Iscu (Iron-sulfur cluster assembly enzyme ISCU mitochondrial) in Mesocricetus auratus [A0A1U7QTR5]

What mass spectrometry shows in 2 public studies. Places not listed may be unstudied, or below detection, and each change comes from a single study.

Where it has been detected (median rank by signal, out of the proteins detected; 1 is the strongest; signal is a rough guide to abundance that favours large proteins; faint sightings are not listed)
inferior colliculus | rank 2000 of 5000 (1 study)
BHK-21 cells | rank 2400 of 7000 (1 study)

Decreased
4 °C cold exposure vs 37 °C, in hamster BHK-21 fibroblast cells: 1.3× (n=4)